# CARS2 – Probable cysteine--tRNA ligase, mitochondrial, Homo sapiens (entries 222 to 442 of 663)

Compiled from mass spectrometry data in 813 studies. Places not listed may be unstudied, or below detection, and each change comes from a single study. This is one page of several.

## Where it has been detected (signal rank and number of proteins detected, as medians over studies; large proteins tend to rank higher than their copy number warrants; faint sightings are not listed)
HepAD38 cells  #2000 of 4400 (1 study)
brain organoids (Homo sapiens with Oropouche virus)  #2200 of 5200 (1 study)
CaOV3 cells  #2100 of 5000 (1 study)
H4 cells  #2100 of 5100 (1 study)
A549-hACE2 cells (Homo sapiens with Severe acute respiratory syndrome coronavirus 2)  #2500 of 6700 (1 study)
A549-hACE2 cells  #2500 of 6700 (1 study)
SCC13 cells  #2000 of 4400 (1 study)
K029A cells  #2500 of 6600 (1 study)
cortical organoids  #2100 of 4900 (4 studies, 1600 to 3800)
KM12SM cells  #2500 of 6700 (1 study)
BT-474 cells  #2300 of 5800 (4 studies, 1000 to 2700)
MM6 cells  #2300 of 5900 (1 study)
OKF6/TERT1 cells  #2000 of 4100 (1 study)
hepatocyte spheroids  #1800 of 3400 (2 studies, 1600 to 1900)
293T cells (Homo sapiens with Severe acute respiratory syndrome coronavirus 2)  #2700 of 7600 (1 study)
EBC-1 cells  #2600 of 7100 (1 study)
SNU-423 cells  #2500 of 6600 (1 study)
HaCaT cells  #2300 of 5800 (5 studies, 650 to 2700)
293T cells  #2700 of 7600 (1 study)
DLD-1 cells  #2900 of 8900 (3 studies, 2900 to 3600)
Ishikawa cells  #2500 of 6800 (1 study)
urothelial cells (Homo sapiens with BK polyomavirus)  #2700 of 7500 (1 study)
tumor  #2400 of 6200 (1 study)
HBEC3-KT cells  #2100 of 4600 (1 study)
urothelial cells  #2700 of 7500 (1 study)
bone marrow mesenchymal stromal cells  #2200 of 4800 (2 studies, 1800 to 2500)
astrocytes  #2200 of 4800 (2 studies, 1800 to 2500)
intestinal organoid monolayers (Homo sapiens with microbial community)  #2500 of 6300 (1 study)
HFF-1 cells  #2300 of 5400 (3 studies, 2200 to 2500)
HEK293 Flp-In cells  #2900 of 8400 (1 study)
macrophages  #1900 of 3600 (2 studies, 1100 to 2700)
EGI-1 cells  #2400 of 5800 (1 study)
DKFZ-BT40 cells  #2400 of 5600 (1 study)
iPSC-derived cardioids  #2100 of 4600 (1 study)
liver  #2200 of 4900 (15 studies, middle half 2000 to 2400)
iPSC-derived macrophages  #2500 of 6400 (2 studies, 1700 to 3400)
ovarian tumor  #2700 of 7300 (3 studies, 2600 to 3400)
NCI-H292 cells  #2400 of 6000 (1 study)
liver sinusoidal endothelial cells  #2600 of 6800 (1 study)
prefrontal cortex  #2900 of 8500 (1 study)
breast  #2100 of 4200 (2 studies, 1400 to 2800)
AML cells  #2400 of 5800 (4 studies, 1300 to 2800)
KG-1a cells  #2500 of 6000 (1 study)
OVCAR-3 cells  #3000 of 8700 (2 studies, 1900 to 4000)
KG-1 cells  #2500 of 6000 (1 study)
peripheral blood mononuclear cells  #2500 of 6100 (4 studies, 1900 to 3700)
peripheral blood leukocytes  #2000 of 4100 (1 study)
THP-1 macrophages  #2300 of 5200 (6 studies, 1200 to 4100)
T47D cells  #2300 of 5200 (4 studies, 1700 to 3700)
A549 cells (Homo sapiens with Influenza A virus)  #2700 of 7100 (4 studies, 2100 to 3200)
diffuse intrinsic pontine glioma cells  #2000 of 3800 (1 study)
trophectoderm stem cells  #1800 of 3000 (1 study)
pancreas  #2600 of 6200 (3 studies, 1500 to 3000)
entorhinal cortex  #2300 of 4800 (1 study)
bone marrow plasma cells  #2500 of 5900 (1 study)
DU145 cells  #2600 of 6200 (2 studies, 960 to 4200)
A549-ACE2 cells  #2500 of 6000 (2 studies, 1400 to 3600)
mature monocyte-derived dendritic cells (Homo sapiens with human herpesvirus 2)  #2000 of 3800 (1 study)
blood platelets  #2000 of 3700 (2 studies, 1900 to 2100)
LX-2 cells  #2800 of 7300 (2 studies, 2400 to 3200)
1321N1 cells  #3400 of 11000 (1 study)
GSC456 glioblastoma stem cells  #2700 of 7000 (1 study)
frontal cortex  #2400 of 5500 (2 studies, 2000 to 2800)
breast tumor  #2200 of 4600 (3 studies, 1800 to 2900)
tumor pericytes  #2500 of 5600 (1 study)
3D bone model  #1900 of 3300 (1 study)
cerebral organoids  #2700 of 6500 (6 studies, 1700 to 3400)
medulloblastoma tumor  #3000 of 8300 (1 study)
iPSC-derived retinal pigment epithelium  #2900 of 7600 (1 study)
granulosa cells  #2300 of 4600 (3 studies, 1500 to 2500)
SK-BR-3 cells  #2500 of 5600 (1 study)
KYSE-270 cells  #3000 of 8300 (1 study)
peripheral blood leukemia cells  #2500 of 5600 (3 studies, 2300 to 2800)
T cells  #2300 of 4800 (4 studies, 1100 to 3100)
A549-ACE2 cells (Homo sapiens with Severe acute respiratory syndrome coronavirus 2)  #2600 of 6000 (2 studies, 1600 to 3600)
MM.1S cells  #2600 of 5900 (7 studies, 1300 to 3200)
SKM-1 cells  #2600 of 6000 (1 study)
head and neck squamous cell carcinoma tumor  #3200 of 9200 (1 study)
OV81.2 cells  #2900 of 7200 (1 study)
telencephalic organoids  #2600 of 5900 (1 study)
mammary epithelial and breast cancer cell lines  #2200 of 4300 (1 study)
SD-1 cells  #2600 of 5700 (1 study)
RKO cells  #2700 of 6500 (6 studies, 1900 to 4100)
RS4;11 cells  #2600 of 5800 (1 study)
medulloblastoma  #3000 of 7700 (2 studies)
peripheral blood AML blasts  #2600 of 5500 (1 study)
iPSC-derived midbrain dopaminergic neurons  #2800 of 6800 (2 studies, 2600 to 3000)
renal proximal tubular epithelial cells  #3000 of 7500 (1 study)
neural progenitor cells  #2900 of 7300 (3 studies, 2500 to 3800)
HFFF-TERT fibroblasts (Homo sapiens with Human betaherpesvirus 5)  #2900 of 7000 (2 studies, 2700 to 3000)
pancreatic stellate cells  #2200 of 4200 (1 study)
fibroblasts  #2600 of 5700 (6 studies, 1500 to 4000)
low-grade serous ovarian carcinoma cell lines  #2600 of 5500 (1 study)
UPMM3 cells  #2000 of 3200 (1 study)
iPSC-derived endothelial cells  #2800 of 6700 (1 study)
iPSC-derived cardiomyocytes  #2800 of 6400 (4 studies, 2000 to 3200)
neutrophils  #2100 of 3800 (2 studies, 970 to 3300)
SIG-M5 cells  #2700 of 5800 (1 study)
IMR-90 cells  #3000 of 7500 (1 study)
lung tumor  #2800 of 6600 (3 studies, 1800 to 2900)
cardiac microtissue  #2000 of 3300 (1 study)
SUM159PT cells  #2600 of 5600 (5 studies, 2400 to 4100)
1BR3-hTERT cells  #3000 of 7400 (1 study)
glioma stem cells  #3000 of 7000 (3 studies, 2200 to 4300)
HFF-1 cells (Homo sapiens with Human betaherpesvirus 5)  #2500 of 5100 (1 study)
Huh7 cells (Homo sapiens with Severe acute respiratory syndrome coronavirus 2)  #3100 of 7600 (1 study)
HEK293T cells  #2800 of 6400 (26 studies, middle half 2200 to 3500)
renal proximal tubular epithelial cells (Homo sapiens with BK polyomavirus)  #3100 of 7500 (1 study)
soleus muscle  #2100 of 3600 (1 study)
pancreatic cancer cell lines  #2100 of 3500 (1 study)
exocrine pancreas  #2700 of 5800 (2 studies, 2600 to 2800)
neural stem cells  #3300 of 8400 (2 studies, 2900 to 3600)
Ewing sarcoma xenograft tumors (Homo sapiens with Mus musculus)  #2700 of 5600 (1 study)
hippocampus  #2500 of 5000 (2 studies, 1800 to 3300)
pancreatic tumor  #3300 of 8200 (2 studies, 3200 to 3300)
dermal fibroblasts  #2800 of 5800 (6 studies, 1300 to 3400)
HEL92.1.7 cells  #2700 of 5800 (1 study)
coronary artery smooth muscle cells  #2100 of 3400 (1 study)
HLE-B3 cells  #2500 of 4600 (1 study)
brainstem  #2300 of 4000 (1 study)
OCI-AML3 cells  #2400 of 4300 (3 studies, 2200 to 3700)
MOLT-4 cells  #2700 of 5600 (2 studies, 2300 to 3200)
Merkel cell carcinoma xenograft tumor (Homo sapiens with Mus musculus)  #3800 of 11000 (1 study)
pleura  #2700 of 5500 (1 study)
RD cells  #3200 of 7700 (2 studies, 2800 to 3600)
HAP1 cells  #3100 of 7100 (11 studies, middle half 2300 to 3400)
umbilical vein endothelial cells  #2800 of 5900 (3 studies, 340 to 2900)
skull  #2600 of 5100 (1 study)
endothelial colony forming cells  #3300 of 8300 (1 study)
nasal epithelium ALI culture (Homo sapiens with Severe acute respiratory syndrome coronavirus 2)  #2400 of 4300 (1 study)
LGG275 astrocytoma cells  #2700 of 5300 (1 study)
SW1990 cells  #3100 of 7000 (1 study)
rectal cancer  #2300 of 4000 (1 study)
DKFZ-BT66 cells  #2800 of 5700 (1 study)
mature monocyte-derived dendritic cells  #2300 of 3800 (1 study)
cerebellum  #2200 of 3500 (2 studies, 1900 to 2500)
nasal epithelium ALI culture  #2400 of 4300 (1 study)
induced neurons  #3200 of 7600 (3 studies, 2000 to 3400)
skin organoid epidermis  #3100 of 7100 (1 study)
cultured adipocytes  #2900 of 6000 (1 study)
platelets  #2200 of 3600 (2 studies, 2100 to 2300)
OCI-AML5 cells  #2900 of 5900 (1 study)
neurons  #2800 of 5800 (1 study)
PC-3 cells  #3100 of 6900 (7 studies, 2200 to 4200)
double-positive cells  #2800 of 5800 (1 study)
low-density neutrophils  #2200 of 3200 (1 study)
sperm  #3000 of 6300 (2 studies, 2700 to 3300)
KCNR cells  #3500 of 8700 (1 study)
H441 cells  #3300 of 7600 (3 studies, 1900 to 3800)
A549 cells  #3100 of 6700 (22 studies, middle half 2500 to 3300)
CD34+ hematopoietic stem/progenitor cells  #3200 of 7000 (1 study)
A1847 cells  #2500 of 4400 (1 study)
perirhinal cortex  #2700 of 4900 (1 study)
HMy2.C1R cells  #3400 of 7700 (1 study)
embryonic stem cells  #3400 of 8100 (4 studies, 2600 to 3900)
skin fibroblasts  #2600 of 4400 (5 studies, 960 to 2800)
dentate gyrus  #2700 of 4900 (1 study)
Mast97 cells  #3600 of 8700 (1 study)
A549 cells (Homo sapiens with Influenza B virus)  #2800 of 5300 (1 study)
CD4+CCR6+ T cells  #2700 of 5000 (1 study)
colon  #2600 of 4400 (3 studies, 1900 to 2900)
HFFF2 cells  #3200 of 6700 (1 study)
pluripotent stem cell-derived neurons  #2500 of 4100 (1 study)
monocyte-derived mature dendritic cells (Homo sapiens with Human alphaherpesvirus 2)  #2400 of 3900 (1 study)
vertebra  #2900 of 5700 (1 study)
NIH:OVCAR-3 cells  #2700 of 4900 (1 study)
placenta barrier model  #3300 of 7000 (1 study)
OVCAR-8 cells  #3100 of 6300 (2 studies, 2800 to 3300)
Ramos cells  #3200 of 6600 (3 studies, 2700 to 3200)
CuFi-5 cells  #2400 of 3700 (1 study)
HEK293A cells  #2600 of 4400 (1 study)
hepatocyte-like cells  #2200 of 3300 (1 study)
KM12 cells  #2900 of 5500 (2 studies, 2000 to 3700)
iPSC-derived myoblasts  #2900 of 5700 (1 study)
fibroblasts (Homo sapiens with Human betaherpesvirus 5)  #3200 of 6900 (1 study)
SK-N-BE(2)-C cells  #2700 of 4700 (1 study)
bronchoalveolar lavage fluid  #2700 of 4600 (1 study)
HUVEC  #3700 of 8900 (2 studies, 3600 to 3800)
N/TERT keratinocytes  #2700 of 4700 (1 study)
BxPC-3 cells  #2300 of 3400 (2 studies)
ES-2 cells  #2800 of 4800 (1 study)
differentiated neural progenitor cells  #3100 of 5900 (1 study)
AsPC-1 cells  #3200 of 6700 (1 study)
esophagus  #3100 of 5900 (2 studies, 2700 to 3400)
Caco-2 cells  #2800 of 4900 (6 studies, 950 to 4100)
pelvis  #2900 of 5400 (1 study)
colon mucosa  #2700 of 4600 (2 studies, 2200 to 3200)
cultured cancer cells  #3700 of 8300 (1 study)
exocrine pancreas parenchyma  #3100 of 5900 (1 study)
ME-1 cells  #3100 of 5800 (1 study)
bronchial epithelial cells (Homo sapiens with Severe acute respiratory syndrome coronavirus 2)  #3000 of 5400 (1 study)
lentoid bodies  #3800 of 8700 (1 study)
Caco-2 cells (Homo sapiens with Severe acute respiratory syndrome coronavirus 2)  #2900 of 5200 (3 studies, 2700 to 4200)
NALM-6 cells  #3700 of 8100 (1 study)
mature monocyte-derived dendritic cells (Homo sapiens with human herpesvirus 1)  #2500 of 3800 (1 study)
PNT1A cells  #3000 of 5300 (1 study)
blood neutrophils  #2600 of 4100 (7 studies, 1800 to 3000)
HCT116 cells  #3400 of 6700 (16 studies, middle half 3000 to 3900)
TT cells  #3700 of 8100 (1 study)
SiHa cells (Homo sapiens with Human papillomavirus type 16)  #2600 of 3900 (1 study)
THP-1 cells (Homo sapiens with Semliki Forest virus)  #2900 of 4900 (1 study)
pancreatic neuroendocrine neoplasm  #3500 of 7000 (1 study)
NB4 cells  #3200 of 6000 (1 study)
myotubes  #2900 of 4800 (1 study)
SW480 and SW620 cells  #2500 of 3700 (1 study)
germinal vesicle oocytes  #3300 of 6000 (1 study)
cerebral cortex  #3200 of 5600 (3 studies, 2900 to 3200)
brain microvascular endothelial cells  #3400 of 6300 (2 studies, 3300 to 3400)
subcutaneous adipose tissue  #2600 of 3900 (2 studies, 1500 to 3800)
SH-SY5Y cells  #3800 of 8000 (10 studies, middle half 3100 to 4500)
hTERT RPE-1 cells  #3800 of 7800 (2 studies, 2800 to 4700)
HEL cells  #3200 of 5500 (1 study)
RPTEC/TERT1 cells  #2700 of 4000 (1 study)
MEG-01 cells  #3700 of 7300 (2 studies, 2700 to 4600)
AMO-1 cells  #3100 of 5300 (1 study)
RPE1 cells  #2900 of 4600 (3 studies, 2000 to 3100)
HFFF2 cells (Homo sapiens with Human betaherpesvirus 5)  #3600 of 6800 (1 study)
craniopharyngioma  #3100 of 5300 (1 study)
metastatic pancreatic ductal adenocarcinoma tumor  #3600 of 7000 (1 study)
H9 embryonic stem cells  #2900 of 4600 (1 study)
A549 cells (Homo sapiens with Simian adenovirus Y25 with Severe acute respiratory syndrome coronavirus 2)  #3500 of 6400 (1 study)